Title: TG 16:0_20:5_22:6

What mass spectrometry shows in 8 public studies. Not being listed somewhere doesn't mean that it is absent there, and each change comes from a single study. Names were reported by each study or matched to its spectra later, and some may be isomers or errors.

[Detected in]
liver (Mus musculus) [2 studies]
skeletal muscle (Danio rerio) [1 study]
juvenile whole animal (Metacarcinus magister) [1 study]
testis (Mus musculus) [1 study]
retina (Mus musculus) [1 study]
blood plasma (Mus musculus) [1 study]
heart (Mus musculus) [1 study]
liver tumor (Mus musculus) [1 study]

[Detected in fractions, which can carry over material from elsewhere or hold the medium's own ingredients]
heart, mitochondria (Mus musculus) [1 study]

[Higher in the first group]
LPS (5 h) vs vehicle — liver of pregnant mice at gestational day 17 — 1.8-fold (n=7)